**Streptococcus pneumoniae spuA – Pullulanase A**

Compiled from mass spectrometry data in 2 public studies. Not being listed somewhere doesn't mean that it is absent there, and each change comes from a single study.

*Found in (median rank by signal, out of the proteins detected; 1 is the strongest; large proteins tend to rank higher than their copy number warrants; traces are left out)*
cultured cells  #500 of 1100 (2 studies, 280 to 730)

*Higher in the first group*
Streptococcus pneumoniae strain BHN100 cultured to exponential phase; in vivo-mimicking metal medium (IVM-CDM) vs standard CDM: 1.6× (n=3)
Streptococcus pneumoniae strain BHN418 cultured to exponential phase; in vivo-mimicking metal medium (IVM-CDM) vs standard CDM: 1.7× (n=3)